Staphylococcus aureus Newman proteome after 1 h of sub-inhibitory crizotinib [1-209 of 418]

Crizotinib is a tyrosine kinase inhibitor used against ALK- and ROS1-driven lung cancers, and it also inhibits the growth of Gram-positive bacteria. In S. aureus it has been proposed to bind CTP synthase PyrG and so disturb pyrimidine and DNA synthesis. Exponentially growing S. aureus Newman in tryptic soy broth was exposed to half the minimal inhibitory concentration of crizotinib for 1 h and compared with untreated cultures harvested at the same time.

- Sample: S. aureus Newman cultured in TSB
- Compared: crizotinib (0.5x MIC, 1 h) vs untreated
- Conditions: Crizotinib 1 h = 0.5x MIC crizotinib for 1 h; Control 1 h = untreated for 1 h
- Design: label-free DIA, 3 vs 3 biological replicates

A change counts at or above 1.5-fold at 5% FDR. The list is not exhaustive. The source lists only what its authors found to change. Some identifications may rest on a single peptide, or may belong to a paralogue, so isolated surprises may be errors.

Of 448 proteins compared, 191 were higher and 227 lower in “Crizotinib 1 h” than in “Control 1 h”.

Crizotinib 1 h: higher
gene_name	description	fold_change	replicates_agreeing	q
sdhC	Succinate dehydrogenase cytochrome b558 subunit	23×	3/3	3e-09
NWMN_0270	DUF1108 family protein	9×	3/3	4e-07
hlgB	Gamma hemolysin, component B	8.8×	3/3	8e-08
NWMN_1030	Uncharacterized protein	8.6×	3/3	6e-07
ipdC	Alpha-keto-acid decarboxylase	8.3×	3/3	4e-09
NWMN_1554	Uncharacterized protein	7.3×	3/3	4e-07
ssl9nm	Staphylococcal enterotoxin-like toxin	6.7×	3/3	7e-07
leuC	3-isopropylmalate dehydratase large subunit	6.6×	3/3	1e-07
cdsA	Phosphatidate cytidylyltransferase	6.2×	3/3	3e-07
rpmI	Large ribosomal subunit protein bL35	6.1×	3/3	6e-07
ssl13	Superantigen-like protein 13	5.7×	3/3	3e-06
NWMN_2443	Secretory antigen SsaA homolog	5.3×	3/3	3e-06
citZ	Citrate synthase	5.2×	3/3	8e-08
NWMN_0869	Competence protein CoiA	4.3×	3/3	6e-07
NWMN_2545	Uncharacterized protein	4.2×	3/3	5e-07
NWMN_2105	Transcriptional regulator MerR family protein	4.1×	3/3	4e-06
NWMN_2275	Uncharacterized protein	4×	3/3	6e-07
glpF	Glycerol uptake facilitator protein	3.9×	3/3	2e-06
NWMN_1783	Phage major tail protein	3.8×	3/3	1e-06
lytM	Glycyl-glycine endopeptidase LytM	3.8×	3/3	7e-07
ansA	asparaginase	3.7×	3/3	4e-07
NWMN_0995	Phage anti-repressor protein	3.6×	3/3	1e-06
NWMN_2435	Thioredoxin domain-containing protein	3.6×	3/3	9e-07
NWMN_1889	Uncharacterized protein	3.6×	3/3	9e-07
nhaC	Na+/H+ antiporter NhaC	3.5×	3/3	1e-06
mnhG2	Putative antiporter subunit mnhG2	3.5×	3/3	1e-06
NWMN_0998	Uncharacterized protein	3.4×	3/3	3e-06
NWMN_2421	NAD(P)H-flavin oxidoreductase	3.3×	3/3	7e-07
NWMN_2371	Alkylhydroperoxidase AhpD family protein	3.3×	3/3	6e-07
NWMN_1849	UPF0316 protein NWMN_1849	3.3×	3/3	9e-06
alsD	Alpha-acetolactate decarboxylase	3.3×	3/3	5e-07
NWMN_0730	Uncharacterized protein	3.2×	3/3	3e-05
NWMN_0012	DUF2232 domain-containing protein	3.2×	3/3	2e-06
NWMN_0990	Uncharacterized protein	3.2×	3/3	5e-06
NWMN_2089	Osmoprotectant transporter	3.2×	3/3	3e-05
NWMN_2336	Metallophosphoesterase	3.1×	3/3	1e-05
NWMN_2392	YSIRK-type signal peptide-containing protein	3×	3/3	6e-06
NWMN_1811	Phage anti-repressor	3×	3/3	2e-05
NWMN_0140	Uncharacterized protein	3×	3/3	2e-05
gltD	Glutamate synthase, small subunit	3×	3/3	3e-06
NWMN_0313	N-acetylmuramoyl-L-alanine amidase	3×	3/3	6e-06
NWMN_0305	P68 RBP/TagC-like beta-propeller domain-containing protein	2.9×	3/3	6e-06
NWMN_1032	BppU N-terminal domain-containing protein	2.9×	3/3	2e-05
NWMN_0771	OsmC-like protein	2.9×	3/3	1e-05
NWMN_2591	DinB-like domain-containing protein	2.8×	3/3	8e-06
NWMN_0680	6-carboxy-5,6,7,8-tetrahydropterin synthase	2.8×	3/3	6e-05
NWMN_0999	Uncharacterized protein	2.8×	3/3	3e-05
NWMN_1019	Phage head protein	2.7×	3/3	3e-05
bsaF	Lantibiotic immunity protein F	2.7×	3/3	4e-06
citC	Isocitrate dehydrogenase [NADP]	2.7×	3/3	9e-07
NWMN_0447	Uncharacterized protein	2.6×	3/3	3e-05
NWMN_2596	N-acetyltransferase family protein	2.6×	3/3	6e-06
NWMN_1493	Uncharacterized protein	2.6×	3/3	1e-05
NWMN_0299	Uncharacterized protein	2.6×	3/3	0.0001
NWMN_0302	Phage tape measure protein	2.6×	3/3	4e-05
NWMN_0522	FMN-dependent NADPH-azoreductase	2.6×	3/3	2e-05
NWMN_2104	Aldo/keto reductase family protein	2.5×	3/3	1e-06
NWMN_0661	Uncharacterized protein	2.5×	3/3	8e-06
NWMN_0687	Lipoteichoic acid synthase	2.5×	3/3	3e-05
NWMN_2409	DedA family protein	2.5×	3/3	6e-06
NWMN_1832	Exonuclease	2.5×	3/3	1e-05
NWMN_0725	Uncharacterized protein	2.5×	3/3	1e-05
NWMN_0924	Uncharacterized protein	2.5×	3/3	2e-05
NWMN_0364	Uncharacterized protein	2.4×	3/3	4e-06
NWMN_0897	lipoate--protein ligase	2.4×	3/3	1e-05
NWMN_0978	Probable peptidoglycan glycosyltransferase FtsW	2.4×	3/3	3e-05
hlgA	Gamma-hemolysin component A	2.4×	3/3	6e-06
NWMN_1872	65 kDa membrane protein	2.3×	3/3	7e-06
NWMN_0333	Uncharacterized protein	2.3×	3/3	1e-05
NWMN_1189	Uncharacterized protein	2.3×	3/3	5e-05
pyrE	Orotate phosphoribosyltransferase	2.3×	3/3	5e-05
rbfA	Ribosome-binding factor A	2.3×	3/3	0.0001
NWMN_2590	Transcriptional regulator PadR-like family protein	2.2×	3/3	0.0002
NWMN_1018	Uncharacterized protein	2.2×	3/3	0.0003
NWMN_2088	Alkaline shock response membrane anchor protein AmaP	2.2×	3/3	5e-06
tarJ	Ribulose-5-phosphate reductase	2.2×	3/3	6e-06
hutH	Histidine ammonia-lyase	2.2×	3/3	7e-05
NWMN_1929	Probable succinyl-diaminopimelate desuccinylase	2.2×	3/3	2e-05
NWMN_1086	Acetyltransferase, GNAT family protein	2.2×	3/3	8e-06
NWMN_0426	ABC transporter, ATP-binding protein	2.2×	3/3	4e-05
NWMN_1759	Nucleoside triphosphate/diphosphate phosphatase	2.2×	3/3	5e-05
NWMN_0029	FAD/NAD(P)-binding domain-containing protein	2.2×	3/3	0.0009
poxB	Pyruvate oxidase	2.2×	3/3	3e-05
NWMN_1738	UPF0754 membrane protein NWMN_1738	2.1×	3/3	2e-05
NWMN_0290	Phage portal protein	2.1×	3/3	0.002
NWMN_2492	Transcriptional regulator TetR family protein	2.1×	3/3	0.0003
NWMN_0592	Site-specific recombinase	2.1×	3/3	8e-05
NWMN_2154	Integral membrane protein	2.1×	3/3	0.0005
fapR	Transcription factor FapR	2.1×	3/3	1e-05
NWMN_1100	Uncharacterized protein	2.1×	3/3	0.0004
sbnB	Ornithine cyclodeaminase	2.1×	3/3	0.0002
NWMN_1525	Bacterial luciferase family protein	2.1×	3/3	1e-05
NWMN_0826	NADH-dependent flavin oxidoreductase	2.1×	3/3	6e-05
NWMN_2018	UPF0340 protein NWMN_2018	2×	3/3	0.0001
NWMN_2053	SAP domain protein	2×	3/3	1e-05
sea	Enterotoxin type A	2×	3/3	0.0001
NWMN_0640	DUF402 domain-containing protein	2×	3/3	7e-05
NWMN_1462	GTP cyclohydrolase 1 type 2 homolog	2×	3/3	5e-05
nifU	Nitrogen fixation protein NifU homolog	2×	3/3	3e-05
sdrH	SdrH protein	2×	3/3	6e-05
katA	Catalase	2×	3/3	2e-05
ilvC	Ketol-acid reductoisomerase (NADP(+))	2×	3/3	0.0001
msrB	Peptide methionine sulfoxide reductase MsrB	1.9×	3/3	4e-05
NWMN_0294	Phage major head protein	1.9×	3/3	0.0001
NWMN_0986	DUF7147 domain-containing protein	1.9×	3/3	0.0006

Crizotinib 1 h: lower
gene_name	protein_name	fold_change	replicates_agreeing	q
nirB	Assimilatory nitrite reductase [NAD(P)H], large subunit	130×	3/3	1e-10
NWMN_0163	Pyruvate formate-lyase-activating enzyme	43×	3/3	1e-09
adh1	Alcohol dehydrogenase	43×	3/3	2e-10
narJ	Respiratory nitrate reductase, delta subunit	35×	3/3	2e-10
NWMN_1347	Amino acid permease	35×	3/3	3e-09
ald	Alanine dehydrogenase	29×	3/3	2e-09
narH	Nitrate reductase beta chain	26×	3/3	2e-09
ldh1	L-lactate dehydrogenase 1	15×	3/3	2e-09
ilvA	L-threonine dehydratase catabolic TdcB	13×	3/3	3e-09
norB	Quinolone resistance protein NorB	13×	3/3	3e-09
ssl7	Staphylococcal superantigen-like 7	9.1×	3/3	8e-08
NWMN_1353	Uncharacterized protein	8.8×	3/3	1e-07
NWMN_0118	Uncharacterized protein	7×	3/3	5e-08
NWMN_0977	UPF0358 protein NWMN_0977	6.8×	3/3	2e-07
NWMN_0175	nitric oxide dioxygenase	6.7×	3/3	2e-07
NWMN_2251	Esterase-like protein	6.5×	3/3	4e-07
ndhF	Probable inorganic carbon transporter subunit DabB	5.5×	3/3	2e-07
scdA	Iron-sulfur cluster repair protein ScdA	5.1×	3/3	9e-08
sspB	Staphopain thiol proteinase	5.1×	3/3	5e-07
NWMN_0374	L-cystine uptake protein TcyP	5.1×	3/3	1e-07
NWMN_1951	Uncharacterized protein	4.7×	3/3	4e-06
NWMN_1924	Uncharacterized protein	4.5×	3/3	4e-07
NWMN_2412	ABC transporter, ATP-binding protein	4.5×	3/3	1e-07
NWMN_0621	phosphoenolpyruvate--glycerone phosphotransferase	4.3×	3/3	5e-06
NWMN_0249	5'-nucleotidase, lipoprotein e(P4) family protein	3.9×	3/3	3e-05
NWMN_1749	Glutamine transport ATP-binding protein	3.9×	3/3	5e-07
NWMN_0115	Uncharacterized protein	3.8×	3/3	2e-06
potB	Spermidine/putrescine ABC transporter, permease protein	3.7×	3/3	7e-07
ldh2	L-lactate dehydrogenase 2	3.6×	3/3	4e-07
fruA	Fructose specific permease	3.6×	3/3	3e-06
ssl11	Superantigen-like protein 11	3.5×	3/3	1e-06
isdG	Heme oxygenase (staphylobilin-producing) 1	3.3×	3/3	5e-06
clpC	ATP-dependent Clp protease ATP-binding subunit ClpL	3.3×	3/3	3e-06
NWMN_1352	Uncharacterized protein	3.3×	3/3	9e-07
NWMN_2074	Sublancin immunity protein SunI-like PH domain-containing protein	3.2×	3/3	3e-06
NWMN_1869	ABC transporter, ATP-binding protein	3.2×	3/3	3e-05
nreB	Oxygen sensor histidine kinase NreB	3.2×	3/3	2e-06
fruB	Tagatose-6-phosphate kinase	3.1×	3/3	7e-07
NWMN_2422	D-lactate dehydrogenase	3.1×	3/3	6e-07
ugtP	Processive diacylglycerol beta-glucosyltransferase	3×	3/3	2e-06
ureB	Urease subunit beta	3×	3/3	3e-06
chp	Chemotaxis inhibitory protein	3×	3/3	2e-06
fnbA	Fibronectin-binding protein A	2.9×	3/3	4e-06
NWMN_2268	L-lactate permease	2.9×	3/3	3e-06
NWMN_1730	Uncharacterized protein	2.9×	3/3	6e-07
nreC	Oxygen regulatory protein NreC	2.8×	3/3	1e-06
ssp	Extracellular matrix protein-binding protein emp	2.7×	3/3	2e-06
NWMN_0046	HTH araC/xylS-type domain-containing protein	2.7×	3/3	0.0002
pycA	Pyruvate carboxylase	2.6×	3/3	9e-07
NWMN_1350	5'-3' exonuclease	2.6×	3/3	1e-05
pgm	2,3-bisphosphoglycerate-independent phosphoglycerate mutase	2.6×	3/3	3e-06
NWMN_0143	Oligopeptide ABC transporter, ATP-binding protein	2.6×	3/3	3e-05
NWMN_1907	Endodeoxyribonuclease RusA	2.5×	3/3	1e-05
NWMN_0475	Cysteine synthase	2.5×	3/3	5e-06
cydA	Cytochrome D ubiquinol oxidase, subunit I	2.5×	3/3	0.0004
pyrD	Dihydroorotate dehydrogenase (quinone)	2.5×	3/3	6e-06
NWMN_2473	UPF0291 protein NWMN_2473	2.4×	3/3	1e-05
NWMN_0172	PrsW family intramembrane metalloprotease	2.4×	3/3	6e-06
NWMN_0651	Uncharacterized protein	2.4×	3/3	4e-06
gapA	Glyceraldehyde-3-phosphate dehydrogenase	2.4×	3/3	5e-06
NWMN_0752	Uncharacterized protein	2.4×	3/3	9e-05
thrS	Threonine--tRNA ligase	2.4×	3/3	1e-05
NWMN_2592	2-oxoglutarate/malate translocator	2.4×	3/3	5e-06
gntP	Gluconate permease	2.4×	3/3	2e-05
NWMN_2519	Glutathione peroxidase	2.3×	3/3	0.0002
NWMN_2527	Uncharacterized protein	2.3×	3/3	2e-05
NWMN_2459	D-lactate dehydrogenase	2.3×	3/3	2e-05
purQ	Phosphoribosylformylglycinamidine synthase subunit PurQ	2.3×	3/3	3e-05
NWMN_1764	Uncharacterized protein	2.3×	3/3	2e-05
NWMN_0165	Staphylococcal complement inhibitor	2.3×	3/3	8e-06
esxA	Type VII secretion system extracellular protein A	2.3×	3/3	9e-05
gapB	Glyceraldehyde-3-phosphate dehydrogenase	2.3×	3/3	1e-05
trpG	Anthranilate synthase component II	2.3×	3/3	0.0002
glmS	Glutamine--fructose-6-phosphate aminotransferase [isomerizing]	2.3×	3/3	1e-05
NWMN_2384	Uncharacterized protein	2.2×	3/3	3e-05
sbi	Immunoglobulin-binding protein Sbi	2.2×	3/3	4e-05
tpiA	Triosephosphate isomerase	2.2×	3/3	7e-06
opp1A	Oligopeptide permease, peptide-binding protein	2.2×	3/3	1e-05
rpi	Ribose-5-phosphate isomerase A	2.2×	3/3	1e-05
gapR	Glycolytic operon regulator	2.2×	3/3	1e-05
qoxA	Probable quinol oxidase subunit 2	2.2×	3/3	4e-06
NWMN_0037	Uncharacterized protein	2.2×	3/3	3e-05
putA	proline dehydrogenase	2.1×	3/3	0.0002
NWMN_2079	Uncharacterized protein	2.1×	3/3	9e-05
pgk	Phosphoglycerate kinase	2.1×	3/3	4e-06
NWMN_1968	Protein SprT-like	2.1×	3/3	4e-05
NWMN_0039	Uncharacterized protein	2.1×	3/3	0.0002
NWMN_1852	Nitric oxide synthase oxygenase	2.1×	3/3	3e-05
NWMN_0667	Fructose operon transcriptional regulator	2.1×	3/3	1e-05
NWMN_2050	Cation efflux family protein	2.1×	3/3	0.0005
purL	Phosphoribosylformylglycinamidine synthase subunit PurL	2.1×	3/3	8e-05
NWMN_2335	Uncharacterized protein	2.1×	3/3	1e-05
NWMN_1238	Uncharacterized protein	2×	3/3	0.0001
NWMN_1815	Uncharacterized protein	2×	3/3	5e-05
serS	Serine--tRNA ligase	2×	3/3	0.0001
qoxB	Quinol oxidase subunit 1	2×	3/3	3e-05
pykA	Pyruvate kinase	2×	3/3	9e-05
srrA	Transcriptional regulatory protein SrrA	2×	3/3	7e-06
NWMN_1202	Uncharacterized protein	2×	3/3	0.0001
ctaB	Protoheme IX farnesyltransferase	2×	3/3	0.0007
hemD	Uroporphyrinogen-III synthase	2×	3/3	6e-05
NWMN_0931	Uncharacterized protein	2×	3/3	0.0001
NWMN_0905	Uncharacterized protein	2×	3/3	0.0004
dapH	2,3,4,5-tetrahydropyridine-2,6-dicarboxylate N-acetyltransferase	2×	3/3	0.0004

The steepest falls are in fermentation and anaerobic respiration enzymes, among them nitrite reductase NirB, nitrate reductase subunits NarH and NarJ, alcohol dehydrogenase Adh1, lactate dehydrogenase Ldh1 and pyruvate formate-lyase-activating enzyme. TCA cycle enzymes (SdhC, citrate synthase CitZ, isocitrate dehydrogenase CitC, aconitase) rise. This pattern fits slower-growing treated cultures staying better oxygenated than denser controls, so part of the change may reflect growth and oxygen state rather than a direct drug action; only proteins judged significantly changed were reported.